Chain-length determining protein (BT_1355) in Bacteroides thetaiotaomicron

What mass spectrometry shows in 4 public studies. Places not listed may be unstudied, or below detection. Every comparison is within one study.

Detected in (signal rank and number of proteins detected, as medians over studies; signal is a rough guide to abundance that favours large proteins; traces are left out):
cultured cells  rank 1300 of 2000 (3 studies, 820 to 1400)

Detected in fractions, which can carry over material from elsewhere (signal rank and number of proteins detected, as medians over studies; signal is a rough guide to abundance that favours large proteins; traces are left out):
cultured cells, membranes  rank 590 of 3200 (1 study)

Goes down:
rokA (glucokinase) deletion vs wild type, in whole cells of Bacteroides thetaiotaomicron VPI-5482: 1.7× (n=5)
rokA deletion in ppGpp0 background vs ppGpp0 alone, in whole cells of Bacteroides thetaiotaomicron VPI-5482: 1.7× (n=6)